# Cox5b-ps – Cytochrome c oxidase polypeptide Vb, Mus musculus

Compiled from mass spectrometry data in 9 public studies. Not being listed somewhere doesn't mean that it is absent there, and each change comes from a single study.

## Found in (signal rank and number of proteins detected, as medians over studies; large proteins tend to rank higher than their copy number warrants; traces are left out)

olfactory bulb  #66 of 2800 (1 study)
blood basophils  #490 of 3700 (1 study)
fibroblasts  #900 of 7900 (1 study)
KP-1 cells  #650 of 3600 (1 study)
reticulocytes  #590 of 2000 (1 study)
heart endothelial cells  #380 of 820 (1 study)
AML12 cells  #920 of 4100 (1 study)
KPK cells  #890 of 3700 (1 study)
somites  #1400 of 7500 (1 study)
posterior presomitic mesoderm  #1400 of 7400 (1 study)
anterior presomitic mesoderm  #1400 of 7500 (1 study)

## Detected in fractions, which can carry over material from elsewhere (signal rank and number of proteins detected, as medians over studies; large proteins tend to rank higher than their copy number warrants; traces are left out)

brain microvessels, microvascular fragments  #180 of 9100 (1 study)